# FA 10:0;O

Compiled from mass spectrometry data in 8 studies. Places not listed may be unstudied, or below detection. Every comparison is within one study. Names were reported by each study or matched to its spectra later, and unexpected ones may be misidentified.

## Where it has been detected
* blood serum (Homo sapiens) [4 studies]
* larva (Danio rerio) [1 study]
* blood plasma (Homo sapiens) [1 study]
* HOG cells (Homo sapiens) [1 study]
* blood plasma (Rattus norvegicus) [1 study]
* liver (Rattus norvegicus) [1 study]
* brown adipose tissue (Rattus norvegicus) [1 study]
* white adipose tissue (Rattus norvegicus) [1 study]